Oryctolagus cuniculus ALB (Albumin)

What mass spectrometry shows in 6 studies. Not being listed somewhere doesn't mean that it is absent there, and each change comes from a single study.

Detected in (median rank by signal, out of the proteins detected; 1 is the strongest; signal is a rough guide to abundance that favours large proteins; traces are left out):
  liver	rank 1 of 800 (3 studies, 1 to 13)
  seminal plasma	rank 5 of 460 (1 study)
  liver (Oryctolagus cuniculus with Rabbit haemorrhagic disease virus)	rank 47 of 1200 (1 study)

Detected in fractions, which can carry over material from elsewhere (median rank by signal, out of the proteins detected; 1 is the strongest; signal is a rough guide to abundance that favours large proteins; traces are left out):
  blood serum, depleted of abundant proteins	rank 1 of 310 (1 study)
  blood serum, depleted of abundant proteins (Oryctolagus cuniculus with Schistosoma japonicum)	rank 1 of 280 (1 study)
  brain, extracellular vesicles	rank 27 of 1600 (1 study)
  sperm, membranes	rank 90 of 680 (1 study)